ATP6V1C1 – Uncharacterized protein, Equus caballus

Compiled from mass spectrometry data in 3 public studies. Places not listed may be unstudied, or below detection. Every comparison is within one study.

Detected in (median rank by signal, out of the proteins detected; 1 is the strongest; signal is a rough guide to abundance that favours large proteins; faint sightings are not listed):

  myofibroblasts  rank 970 of 3200 (1 study)
  right atrium  rank 2700 of 4800 (1 study)
  left ventricle  rank 2900 of 4500 (1 study)
  superficial digital flexor tendon  rank 3000 of 4600 (1 study)
  right ventricle  rank 3200 of 4600 (1 study)